## Homo sapiens DGCR6 (Protein DGCR6) [Q14129]

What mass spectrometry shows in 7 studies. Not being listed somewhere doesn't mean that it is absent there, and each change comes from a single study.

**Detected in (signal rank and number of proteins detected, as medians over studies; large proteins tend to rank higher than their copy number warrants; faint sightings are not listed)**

- dentate gyrus  #1300 of 4900 (1 study)
- iPSC-derived dopaminergic neurons  #4800 of 8800 (1 study)
- MDA-MB-468 cells  #5700 of 11000 (1 study)

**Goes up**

- H9 human embryonic stem cells differentiating into induced neurons by NGN2 induction; day 1 vs day 0 of neuronal differentiation: 5.9× (n=2)
- H9 human embryonic stem cells differentiating into induced neurons by NGN2 induction; day 2 vs day 0 of neuronal differentiation: 5.5× (n=2)
- H9 human embryonic stem cells differentiating into induced neurons by NGN2 induction; day 4 vs day 0 of neuronal differentiation: 2.9× (n=2)
- H9 human embryonic stem cells differentiating into induced neurons by NGN2 induction; day 6 vs day 0 of neuronal differentiation: 2.3× (n=2); this study has 2 more such comparisons

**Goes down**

- human Flp-In T-REx HEK293 cells inducibly expressing V5-FLAG-tagged GCase or empty vector; E326K GCase overexpression vs empty vector: 1.3× (n=2)
- human HEK293 wild-type cells; hypoxia (1% O2, 1 week) vs normoxia (21% O2): 2.1× (n=3)
- human HT29 colorectal cancer cells; PHD2 and GSTP1 double knockout vs control: 1.8× (n=3)